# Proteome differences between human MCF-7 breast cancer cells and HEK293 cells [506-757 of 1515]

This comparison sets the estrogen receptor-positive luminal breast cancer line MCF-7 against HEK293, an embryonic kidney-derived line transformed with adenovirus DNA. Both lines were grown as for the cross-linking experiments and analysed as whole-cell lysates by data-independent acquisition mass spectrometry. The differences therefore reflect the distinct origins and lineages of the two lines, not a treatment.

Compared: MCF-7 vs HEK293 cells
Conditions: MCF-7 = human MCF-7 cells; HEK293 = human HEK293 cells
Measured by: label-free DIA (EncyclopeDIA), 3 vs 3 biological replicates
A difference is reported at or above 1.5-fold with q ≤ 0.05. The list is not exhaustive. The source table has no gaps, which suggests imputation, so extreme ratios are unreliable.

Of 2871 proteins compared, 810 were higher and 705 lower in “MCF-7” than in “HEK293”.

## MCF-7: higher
Trophoblast glycoprotein (TPBG) [Q13641]: 3.8-fold, 3/3 agree; Constitutive coactivator of PPAR-gamma-like protein 1 (FAM120A) [Q9NZB2]: 3.8-fold, 3/3 agree; Mitochondrial glutamate carrier 1 (SLC25A22) [Q9H936]: 3.8-fold, 3/3 agree; Fructose-bisphosphate aldolase A (ALDOA) [P04075]: 3.8-fold, 3/3 agree; Tropomyosin beta chain (TPM2) [P07951]: 3.8-fold, 3/3 agree; Coronin-1B (CORO1B) [Q9BR76]: 3.8-fold, 3/3 agree; Putative hydrolase DDAH2 (DDAH2) [O95865]: 3.8-fold, 3/3 agree; Glucosamine 6-phosphate N-acetyltransferase (GNPNAT1) [Q96EK6]: 3.8-fold, 3/3 agree; Cdc42 effector protein 4 (CDC42EP4) [Q9H3Q1]: 3.7-fold, 3/3 agree; Protein mono-ADP-ribosyltransferase PARP9 (PARP9) [Q8IXQ6]: 3.7-fold, 3/3 agree; Synaptojanin-2-binding protein (SYNJ2BP) [P57105]: 3.7-fold, 3/3 agree; CDGSH iron-sulfur domain-containing protein 1 (CISD1) [Q9NZ45]: 3.7-fold, 3/3 agree; Cingulin (CGN) [Q9P2M7]: 3.7-fold, 3/3 agree; B-cell receptor-associated protein 31 (BCAP31) [P51572]: 3.7-fold, 3/3 agree; Insulin-like growth factor 1 receptor (IGF1R) [P08069]: 3.7-fold, 3/3 agree; MAGUK p55 subfamily member 7 (MPP7) [Q5T2T1]: 3.7-fold, 3/3 agree; Zinc finger MYM-type protein 2 (ZMYM2) [Q9UBW7]: 3.7-fold, 3/3 agree; Damage-control phosphatase ARMT1 (ARMT1) [Q9H993]: 3.6-fold, 3/3 agree; Sequestosome-1 (SQSTM1) [Q13501]: 3.6-fold, 3/3 agree.
Histidine--tRNA ligase, mitochondrial (HARS2) [P49590]: 3.6-fold, 3/3 agree; Zinc finger protein-like 1 (ZFPL1) [O95159]: 3.6-fold, 3/3 agree; 6-phosphofructo-2-kinase/fructose-2,6-bisphosphatase 2 (PFKFB2) [O60825]: 3.6-fold, 3/3 agree; Vacuolar protein sorting-associated protein 45 (VPS45) [Q9NRW7]: 3.6-fold, 3/3 agree; 2-oxoglutarate dehydrogenase complex component E1 (OGDH) [Q02218]: 3.6-fold, 3/3 agree; Profilin-2 (PFN2) [P35080]: 3.6-fold, 3/3 agree; Cysteine and glycine-rich protein 1 (CSRP1) [P21291]: 3.6-fold, 3/3 agree; NADH-cytochrome b5 reductase 1 (CYB5R1) [Q9UHQ9]: 3.6-fold, 3/3 agree; Putative pyridoxal-dependent decarboxylase domain-containing protein 2 (PDXDC2P) [Q6P474]: 3.5-fold, 3/3 agree; Succinate--CoA ligase [GDP-forming] subunit beta, mitochondrial (SUCLG2) [Q96I99]: 3.5-fold, 3/3 agree; Vesicle-trafficking protein SEC22b (SEC22B) [O75396]: 3.5-fold, 3/3 agree; ADP-ribosylation factor GTPase-activating protein 1 (ARFGAP1) [Q8N6T3]: 3.5-fold, 3/3 agree; Pyruvate carboxylase, mitochondrial (PC) [P11498]: 3.5-fold, 3/3 agree; Adipocyte plasma membrane-associated protein (APMAP) [Q9HDC9]: 3.5-fold, 3/3 agree; Pyrroline-5-carboxylate reductase 3 (PYCR3) [Q53H96]: 3.5-fold, 3/3 agree; Arfaptin-1 (ARFIP1) [P53367]: 3.5-fold, 3/3 agree; Isochorismatase domain-containing protein 1 (ISOC1) [Q96CN7]: 3.5-fold, 3/3 agree; Complex I assembly factor ACAD9, mitochondrial (ACAD9) [Q9H845]: 3.4-fold, 3/3 agree; DnaJ homolog subfamily C member 13 (DNAJC13) [O75165]: 3.4-fold, 3/3 agree.
Epiplakin (EPPK1) [P58107]: 3.4-fold, 3/3 agree; 2-oxoadipate dehydrogenase complex component E1 (DHTKD1) [Q96HY7]: 3.4-fold, 3/3 agree; Fructose-bisphosphate aldolase C (ALDOC) [P09972]: 3.4-fold, 3/3 agree; Carboxymethylenebutenolidase homolog (CMBL) [Q96DG6]: 3.4-fold, 3/3 agree; NADPH--cytochrome P450 reductase (POR) [P16435]: 3.4-fold, 3/3 agree; Cytochrome b5 (CYB5A) [P00167]: 3.4-fold, 3/3 agree; Pirin (PIR) [O00625]: 3.3-fold, 3/3 agree; Peptidyl-prolyl cis-trans isomerase FKBP2 (FKBP2) [P26885]: 3.3-fold, 3/3 agree; 14-3-3 protein zeta/delta (YWHAZ) [P63104]: 3.3-fold, 3/3 agree; Solute carrier family 12 member 2 (SLC12A2) [P55011]: 3.3-fold, 3/3 agree; Dihydrolipoyllysine-residue succinyltransferase component of 2-oxoglutarate dehydrogenase complex, mitochondrial (DLST) [P36957]: 3.3-fold, 3/3 agree; Receptor-type tyrosine-protein phosphatase F (PTPRF) [P10586]: 3.3-fold, 3/3 agree; Ras-related protein Rab-14 (RAB14) [P61106]: 3.3-fold, 3/3 agree; Replication termination factor 2 (RTF2) [Q9BY42]: 3.2-fold, 3/3 agree; ADP-ribosylation factor GTPase-activating protein 2 (ARFGAP2) [Q8N6H7]: 3.2-fold, 3/3 agree; Very long-chain specific acyl-CoA dehydrogenase, mitochondrial (ACADVL) [P49748]: 3.2-fold, 3/3 agree; Annexin A4 (ANXA4) [P09525]: 3.2-fold, 3/3 agree; Tropomyosin alpha-1 chain (TPM1) [P09493]: 3.2-fold, 3/3 agree; Choline transporter-like protein 1 (SLC44A1) [Q8WWI5]: 3.2-fold, 3/3 agree.
DnaJ homolog subfamily C member 3 (DNAJC3) [Q13217]: 3.2-fold, 3/3 agree; Histone H1.0 (H1-0) [P07305]: 3.2-fold, 3/3 agree; Ubiquitin conjugation factor E4 A (UBE4A) [Q14139]: 3.2-fold, 3/3 agree; Glycerol-3-phosphate dehydrogenase, mitochondrial (GPD2) [P43304]: 3.2-fold, 3/3 agree; Endoplasmic reticulum metallopeptidase 1 (ERMP1) [Q7Z2K6]: 3.2-fold, 3/3 agree; Methylcrotonoyl-CoA carboxylase beta chain, mitochondrial (MCCC2) [Q9HCC0]: 3.2-fold, 3/3 agree; Ras-related protein Rab-1B (RAB1B) [Q9H0U4]: 3.2-fold, 3/3 agree; Alpha-actinin-1 (ACTN1) [P12814]: 3.2-fold, 3/3 agree; Protein kinase C and casein kinase substrate in neurons protein 3 (PACSIN3) [Q9UKS6]: 3.2-fold, 3/3 agree; Solute carrier family 12 member 9 (SLC12A9) [Q9BXP2]: 3.2-fold, 3/3 agree; Electron transfer flavoprotein subunit alpha, mitochondrial (ETFA) [P13804]: 3.2-fold, 3/3 agree; Electron transfer flavoprotein subunit beta (ETFB) [P38117]: 3.2-fold, 3/3 agree; Signal peptide peptidase (HM13) [Q8TCT9]: 3.1-fold, 3/3 agree; Complement decay-accelerating factor (CD55) [P08174]: 3.1-fold, 3/3 agree; Trans-Golgi network integral membrane protein 2 (TGOLN2) [O43493]: 3.1-fold, 3/3 agree; Activity-dependent neuroprotector homeobox protein (ADNP) [Q9H2P0]: 3.1-fold, 3/3 agree; Sorting nexin-1 (SNX1) [Q13596]: 3.1-fold, 3/3 agree; SPATS2-like protein (SPATS2L) [Q9NUQ6]: 3.1-fold, 3/3 agree; Protein S100-A10 (S100A10) [P60903]: 3.1-fold, 3/3 agree.
Septin-9 (SEPTIN9) [Q9UHD8]: 3.1-fold, 3/3 agree; Ubiquitin-conjugating enzyme E2 variant 1 (UBE2V1) [Q13404]: 3.1-fold, 3/3 agree; BAG family molecular chaperone regulator 5 (BAG5) [Q9UL15]: 3.1-fold, 3/3 agree; Thioredoxin-related transmembrane protein 1 (TMX1) [Q9H3N1]: 3.1-fold, 3/3 agree; Junctional adhesion molecule A (F11R) [Q9Y624]: 3.1-fold, 3/3 agree; Stearoyl-CoA desaturase (SCD) [O00767]: 3-fold, 3/3 agree; Probable E3 ubiquitin-protein ligase IRF2BPL (IRF2BPL) [Q9H1B7]: 3-fold, 3/3 agree; Guanine deaminase (GDA) [Q9Y2T3]: 3-fold, 3/3 agree; Choline-phosphate cytidylyltransferase A (PCYT1A) [P49585]: 3-fold, 3/3 agree; Mitochondrial antiviral-signaling protein (MAVS) [Q7Z434]: 3-fold, 3/3 agree; Rab GTPase-activating protein 1 (RABGAP1) [Q9Y3P9]: 3-fold, 3/3 agree; MAP/microtubule affinity-regulating kinase 3 (MARK3) [P27448]: 3-fold, 3/3 agree; AP-2 complex subunit mu (AP2M1) [Q96CW1]: 3-fold, 3/3 agree; Ubiquitin-conjugating enzyme E2 Z (UBE2Z) [Q9H832]: 3-fold, 3/3 agree; Serine/threonine-protein phosphatase 2A 56 kDa regulatory subunit epsilon isoform (PPP2R5E) [Q16537]: 3-fold, 3/3 agree; Tumor protein D52 (TPD52) [P55327]: 3-fold, 3/3 agree; 3-hydroxyisobutyrate dehydrogenase, mitochondrial (HIBADH) [P31937]: 3-fold, 3/3 agree; GTP:AMP phosphotransferase AK3, mitochondrial (AK3) [Q9UIJ7]: 3-fold, 3/3 agree; AP-2 complex subunit alpha-1 (AP2A1) [O95782]: 3-fold, 3/3 agree.
14 kDa phosphohistidine phosphatase (PHPT1) [Q9NRX4]: 3-fold, 3/3 agree; Large neutral amino acids transporter small subunit 1 (SLC7A5) [Q01650]: 3-fold, 3/3 agree; (3R)-3-hydroxyacyl-CoA dehydrogenase (HSD17B8) [Q92506]: 2.9-fold, 3/3 agree; Delta(3,5)-Delta(2,4)-dienoyl-CoA isomerase, mitochondrial (ECH1) [Q13011]: 2.9-fold, 3/3 agree; Ribosome quality control complex subunit TCF25 (TCF25) [Q9BQ70]: 2.9-fold, 3/3 agree; Transcriptional repressor CTCF (CTCF) [P49711]: 2.9-fold, 3/3 agree; Tropomyosin alpha-4 chain (TPM4) [P67936]: 2.9-fold, 3/3 agree; Septin-8 (SEPTIN8) [Q92599]: 2.9-fold, 3/3 agree; Prelamin-A/C (LMNA) [P02545]: 2.9-fold, 3/3 agree; Heterogeneous nuclear ribonucleoprotein U-like protein 2 (HNRNPUL2) [Q1KMD3]: 2.9-fold, 3/3 agree; Mitochondrial dicarboxylate carrier (SLC25A10) [Q9UBX3]: 2.9-fold, 3/3 agree; Cytochrome b-c1 complex subunit 7 (UQCRB) [P14927]: 2.9-fold, 3/3 agree; ADP-ribosylation factor 6 (ARF6) [P62330]: 2.9-fold, 3/3 agree; Glutathione S-transferase kappa 1 (GSTK1) [Q9Y2Q3]: 2.9-fold, 3/3 agree; Pyridoxal kinase (PDXK) [O00764]: 2.9-fold, 3/3 agree; A-kinase anchor protein 1, mitochondrial (AKAP1) [Q92667]: 2.9-fold, 3/3 agree; REST corepressor 1 (RCOR1) [Q9UKL0]: 2.9-fold, 3/3 agree; Hexokinase-1 (HK1) [P19367]: 2.9-fold, 3/3 agree; Long-chain fatty acid transport protein 4 (SLC27A4) [Q6P1M0]: 2.9-fold, 3/3 agree.
Cofilin-1 (CFL1) [P23528]: 2.9-fold, 3/3 agree; Signal transducer and activator of transcription 1-alpha/beta (STAT1) [P42224]: 2.9-fold, 3/3 agree; Syntaxin-binding protein 3 (STXBP3) [O00186]: 2.8-fold, 3/3 agree; Transmembrane 9 superfamily member 4 (TM9SF4) [Q92544]: 2.8-fold, 3/3 agree; Protein BRICK1 (BRK1) [Q8WUW1]: 2.8-fold, 3/3 agree; Serine/threonine-protein phosphatase 2A activator (PTPA) [Q15257]: 2.8-fold, 3/3 agree; Centrin-2 (CETN2) [P41208]: 2.8-fold, 3/3 agree; RNA-binding protein Musashi homolog 2 (MSI2) [Q96DH6]: 2.8-fold, 3/3 agree; Branched-chain-amino-acid aminotransferase, mitochondrial (BCAT2) [O15382]: 2.8-fold, 3/3 agree; Clathrin light chain B (CLTB) [P09497]: 2.8-fold, 3/3 agree; Cytochrome c1, heme protein, mitochondrial (CYC1) [P08574]: 2.8-fold, 3/3 agree; Ras-related protein Rab-13 (RAB13) [P51153]: 2.8-fold, 3/3 agree.

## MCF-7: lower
Nuclear pore complex protein Nup133 (NUP133) [Q8WUM0]: 2.6-fold, 3/3 agree; Acetyl-CoA carboxylase 1 (ACACA) [Q13085]: 2.6-fold, 3/3 agree; Nucleolar RNA helicase 2 (DDX21) [Q9NR30]: 2.6-fold, 3/3 agree; Ran GTPase-activating protein 1 (RANGAP1) [P46060]: 2.6-fold, 3/3 agree; Glutathione S-transferase omega-1 (GSTO1) [P78417]: 2.5-fold, 3/3 agree; ATPase family AAA domain-containing protein 3B (ATAD3B) [Q5T9A4]: 2.5-fold, 3/3 agree; Trifunctional purine biosynthetic protein adenosine-3 (GART) [P22102]: 2.5-fold, 3/3 agree; Integrin-linked kinase-associated serine/threonine phosphatase 2C (ILKAP) [Q9H0C8]: 2.5-fold, 3/3 agree; Lysosomal alpha-mannosidase (MAN2B1) [O00754]: 2.5-fold, 3/3 agree; DnaJ homolog subfamily C member 10 (DNAJC10) [Q8IXB1]: 2.5-fold, 3/3 agree; Platelet-activating factor acetylhydrolase IB subunit beta (PAFAH1B1) [P43034]: 2.5-fold, 3/3 agree; RNA polymerase II-associated protein 3 (RPAP3) [Q9H6T3]: 2.5-fold, 3/3 agree; T-complex protein 1 subunit alpha (TCP1) [P17987]: 2.5-fold, 3/3 agree; Deoxyribonuclease-2-alpha (DNASE2) [O00115]: 2.5-fold, 3/3 agree.
TATA-binding protein-associated factor 2N (TAF15) [Q92804]: 2.5-fold, 3/3 agree; Thioredoxin domain-containing protein 9 (TXNDC9) [O14530]: 2.5-fold, 3/3 agree; Lipid scramblase CLPTM1L (CLPTM1L) [Q96KA5]: 2.5-fold, 3/3 agree; Haloacid dehalogenase-like hydrolase domain-containing protein 2 (HDHD2) [Q9H0R4]: 2.5-fold, 3/3 agree; RAB11-binding protein RELCH (RELCH) [Q9P260]: 2.5-fold, 3/3 agree; Nuclear pore complex protein Nup50 (NUP50) [Q9UKX7]: 2.5-fold, 3/3 agree; Flotillin-1 (FLOT1) [O75955]: 2.5-fold, 3/3 agree; PSME3-interacting protein (PSME3IP1) [Q9GZU8]: 2.5-fold, 3/3 agree; Heat shock 70 kDa protein 1A (HSPA1A) [P0DMV8]: 2.5-fold, 3/3 agree; DnaJ homolog subfamily C member 21 (DNAJC21) [Q5F1R6]: 2.4-fold, 3/3 agree; YTH domain-containing family protein 2 (YTHDF2) [Q9Y5A9]: 2.4-fold, 3/3 agree; 3-ketoacyl-CoA thiolase, mitochondrial (ACAA2) [P42765]: 2.4-fold, 3/3 agree; Palladin (PALLD) [Q8WX93]: 2.4-fold, 3/3 agree; Kinesin-like protein KIF2A (KIF2A) [O00139]: 2.4-fold, 3/3 agree.
Condensin complex subunit 2 (NCAPH) [Q15003]: 2.4-fold, 3/3 agree; Small glutamine-rich tetratricopeptide repeat-containing protein alpha (SGTA) [O43765]: 2.4-fold, 3/3 agree; Ran-specific GTPase-activating protein (RANBP1) [P43487]: 2.4-fold, 3/3 agree; Importin-9 (IPO9) [Q96P70]: 2.4-fold, 3/3 agree; tRNA (guanine(27)-N(2))-dimethyltransferase (TRMT1L) [Q7Z2T5]: 2.4-fold, 3/3 agree; Methionine aminopeptidase 2 (METAP2) [P50579]: 2.4-fold, 3/3 agree; Succinyl-CoA:3-ketoacid coenzyme A transferase 1, mitochondrial (OXCT1) [P55809]: 2.4-fold, 3/3 agree; Coiled-coil domain-containing protein 124 (CCDC124) [Q96CT7]: 2.4-fold, 3/3 agree; WD repeat-containing protein 44 (WDR44) [Q5JSH3]: 2.4-fold, 3/3 agree; Mitochondrial import inner membrane translocase subunit Tim13 (TIMM13) [Q9Y5L4]: 2.4-fold, 3/3 agree; Anamorsin (CIAPIN1) [Q6FI81]: 2.4-fold, 3/3 agree; Zinc transporter 7 (SLC30A7) [Q8NEW0]: 2.4-fold, 3/3 agree; Regulation of nuclear pre-mRNA domain-containing protein 1A (RPRD1A) [Q96P16]: 2.4-fold, 3/3 agree; Asparagine synthetase [glutamine-hydrolyzing] (ASNS) [P08243]: 2.4-fold, 3/3 agree.
Casein kinase II subunit alpha' (CSNK2A2) [P19784]: 2.4-fold, 3/3 agree; Mitochondrial import inner membrane translocase subunit TIM50 (TIMM50) [Q3ZCQ8]: 2.4-fold, 3/3 agree; Cullin-4B (CUL4B) [Q13620]: 2.4-fold, 3/3 agree; WD repeat-containing protein 70 (WDR70) [Q9NW82]: 2.4-fold, 3/3 agree; Replication protein A 70 kDa DNA-binding subunit (RPA1) [P27694]: 2.3-fold, 3/3 agree; Deoxyhypusine hydroxylase (DOHH) [Q9BU89]: 2.3-fold, 3/3 agree; ATP-dependent RNA helicase DDX50 (DDX50) [Q9BQ39]: 2.3-fold, 3/3 agree; Superkiller complex protein 3 (SKIC3) [Q6PGP7]: 2.3-fold, 3/3 agree; Notchless protein homolog 1 (NLE1) [Q9NVX2]: 2.3-fold, 3/3 agree; Tubulin--tyrosine ligase-like protein 12 (TTLL12) [Q14166]: 2.3-fold, 3/3 agree; RANBP2-like and GRIP domain-containing protein 1 (RGPD1) [P0DJD0]: 2.3-fold, 3/3 agree; 2',3'-cyclic-nucleotide 3'-phosphodiesterase (CNP) [P09543]: 2.3-fold, 3/3 agree; Ran-binding protein 3 (RANBP3) [Q9H6Z4]: 2.3-fold, 3/3 agree; Cullin-5 (CUL5) [Q93034]: 2.3-fold, 3/3 agree.
Serine/threonine-protein kinase N1 (PKN1) [Q16512]: 2.3-fold, 3/3 agree; Transcription elongation factor SPT4 (SUPT4H1) [P63272]: 2.3-fold, 3/3 agree; WD repeat-containing protein 26 (WDR26) [Q9H7D7]: 2.3-fold, 3/3 agree; E3 ubiquitin-protein ligase TRIP12 (TRIP12) [Q14669]: 2.3-fold, 3/3 agree; Retrotransposon-derived protein PEG10 (PEG10) [Q86TG7]: 2.3-fold, 3/3 agree; Heat shock 70 kDa protein 1-like (HSPA1L) [P34931]: 2.3-fold, 3/3 agree; DNA mismatch repair protein Msh3 (MSH3) [P20585]: 2.3-fold, 3/3 agree; AP-3 complex subunit sigma-1 (AP3S1) [Q92572]: 2.3-fold, 3/3 agree; CD2-associated protein (CD2AP) [Q9Y5K6]: 2.3-fold, 3/3 agree; T-complex protein 1 subunit theta (CCT8) [P50990]: 2.3-fold, 3/3 agree; Zinc finger protein 428 (ZNF428) [Q96B54]: 2.3-fold, 3/3 agree; Endophilin-A2 (SH3GL1) [Q99961]: 2.3-fold, 3/3 agree; Ribose-phosphate pyrophosphokinase 1 (PRPS1) [P60891]: 2.3-fold, 3/3 agree; PIH1 domain-containing protein 1 (PIH1D1) [Q9NWS0]: 2.3-fold, 3/3 agree.
HBS1-like protein (HBS1L) [Q9Y450]: 2.3-fold, 3/3 agree; E3 ubiquitin-protein ligase HECTD1 (HECTD1) [Q9ULT8]: 2.3-fold, 3/3 agree; Gem-associated protein 4 (GEMIN4) [P57678]: 2.3-fold, 3/3 agree; Serine-threonine kinase receptor-associated protein (STRAP) [Q9Y3F4]: 2.3-fold, 3/3 agree; Telomere-associated protein RIF1 (RIF1) [Q5UIP0]: 2.3-fold, 3/3 agree; Spermatogenesis-associated serine-rich protein 2 (SPATS2) [Q86XZ4]: 2.3-fold, 3/3 agree; Condensin complex subunit 1 (NCAPD2) [Q15021]: 2.3-fold, 3/3 agree; Bifunctional arginine demethylase and lysyl-hydroxylase JMJD6 (JMJD6) [Q6NYC1]: 2.2-fold, 3/3 agree; General transcription factor IIF subunit 1 (GTF2F1) [P35269]: 2.2-fold, 3/3 agree; Suppressor of SWI4 1 homolog (PPAN) [Q9NQ55]: 2.2-fold, 3/3 agree; Xaa-Pro dipeptidase (PEPD) [P12955]: 2.2-fold, 3/3 agree; Nucleoporin NDC1 (NDC1) [Q9BTX1]: 2.2-fold, 3/3 agree; RalBP1-associated Eps domain-containing protein 1 (REPS1) [Q96D71]: 2.2-fold, 3/3 agree; Structural maintenance of chromosomes protein 4 (SMC4) [Q9NTJ3]: 2.2-fold, 3/3 agree.
Dihydroxyacetone phosphate acyltransferase (GNPAT) [O15228]: 2.2-fold, 3/3 agree; Inosine-5'-monophosphate dehydrogenase 2 (IMPDH2) [P12268]: 2.2-fold, 3/3 agree; Cartilage-associated protein (CRTAP) [O75718]: 2.2-fold, 3/3 agree; AP-1 complex subunit sigma-2 (AP1S2) [P56377]: 2.2-fold, 3/3 agree; Glycogen debranching enzyme (AGL) [P35573]: 2.2-fold, 3/3 agree; Ubiquitin-associated protein 2 (UBAP2) [Q5T6F2]: 2.2-fold, 3/3 agree; Monofunctional C1-tetrahydrofolate synthase, mitochondrial (MTHFD1L) [Q6UB35]: 2.2-fold, 3/3 agree; Nuclear migration protein nudC (NUDC) [Q9Y266]: 2.2-fold, 3/3 agree; DNA topoisomerase 2-alpha (TOP2A) [P11388]: 2.2-fold, 3/3 agree; Neudesin (NENF) [Q9UMX5]: 2.2-fold, 3/3 agree; Hepatoma-derived growth factor-related protein 2 (HDGFL2) [Q7Z4V5]: 2.2-fold, 3/3 agree; Hsc70-interacting protein (ST13) [P50502]: 2.2-fold, 3/3 agree; Treacle protein (TCOF1) [Q13428]: 2.2-fold, 3/3 agree; FMR1-interacting protein NUFIP2 (NUFIP2) [Q7Z417]: 2.2-fold, 3/3 agree.
Ribosomal protein S6 kinase alpha-3 (RPS6KA3) [P51812]: 2.2-fold, 3/3 agree; DNA-directed RNA polymerases I, II, and III subunit RPABC5 (POLR2L) [P62875]: 2.2-fold, 3/3 agree; Cancer-related nucleoside-triphosphatase (NTPCR) [Q9BSD7]: 2.2-fold, 3/3 agree; E3 ubiquitin-protein ligase RING2 (RNF2) [Q99496]: 2.2-fold, 3/3 agree; Fatty acid-binding protein 5 (FABP5) [Q01469]: 2.2-fold, 3/3 agree; WD repeat-containing protein 75 (WDR75) [Q8IWA0]: 2.2-fold, 3/3 agree; Coronin-1C (CORO1C) [Q9ULV4]: 2.2-fold, 3/3 agree; Alpha-taxilin (TXLNA) [P40222]: 2.2-fold, 3/3 agree; Myristoylated alanine-rich C-kinase substrate (MARCKS) [P29966]: 2.2-fold, 3/3 agree; Serine/threonine-protein kinase WNK1 (WNK1) [Q9H4A3]: 2.2-fold, 3/3 agree; ARF GTPase-activating protein GIT1 (GIT1) [Q9Y2X7]: 2.2-fold, 3/3 agree; SUMO-activating enzyme subunit 2 (UBA2) [Q9UBT2]: 2.2-fold, 3/3 agree; Utrophin (UTRN) [P46939]: 2.2-fold, 3/3 agree; Small subunit processome component 20 homolog (UTP20) [O75691]: 2.1-fold, 3/3 agree.
T-complex protein 1 subunit zeta (CCT6A) [P40227]: 2.1-fold, 3/3 agree; Gem-associated protein 6 (GEMIN6) [Q8WXD5]: 2.1-fold, 3/3 agree; Eukaryotic translation initiation factor 3 subunit K (EIF3K) [Q9UBQ5]: 2.1-fold, 3/3 agree; Dual E2 ubiquitin-conjugating enzyme/E3 ubiquitin-protein ligase BIRC6 (BIRC6) [Q9NR09]: 2.1-fold, 3/3 agree; SRSF protein kinase 1 (SRPK1) [Q96SB4]: 2.1-fold, 3/3 agree; Zinc phosphodiesterase ELAC protein 2 (ELAC2) [Q9BQ52]: 2.1-fold, 3/3 agree; Proteasome activator complex subunit 3 (PSME3) [P61289]: 2.1-fold, 3/3 agree; DNA mismatch repair protein Msh2 (MSH2) [P43246]: 2.1-fold, 3/3 agree; Septin-11 (SEPTIN11) [Q9NVA2]: 2.1-fold, 3/3 agree; Anaphase-promoting complex subunit 7 (ANAPC7) [Q9UJX3]: 2.1-fold, 3/3 agree; TBC1 domain family member 15 (TBC1D15) [Q8TC07]: 2.1-fold, 3/3 agree; Phospholipid-transporting ATPase IG (ATP11C) [Q8NB49]: 2.1-fold, 3/3 agree; Pre-mRNA-splicing regulator WTAP (WTAP) [Q15007]: 2.1-fold, 3/3 agree; Protein LSM14 homolog A (LSM14A) [Q8ND56]: 2.1-fold, 3/3 agree.